**ygbF (Cell division coordinator CpoB), Rhizobium favelukesii**

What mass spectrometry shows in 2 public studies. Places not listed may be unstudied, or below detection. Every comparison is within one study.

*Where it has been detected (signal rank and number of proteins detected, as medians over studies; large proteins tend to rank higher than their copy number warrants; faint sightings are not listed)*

- cultured cells [no. 510 of 3300 (1 study)]

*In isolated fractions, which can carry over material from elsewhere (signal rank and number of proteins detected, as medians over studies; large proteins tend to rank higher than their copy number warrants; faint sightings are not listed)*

- cultured cells, culture medium [no. 84 of 1000 (1 study)]
- cultured cells, cytosol [no. 540 of 1800 (1 study)]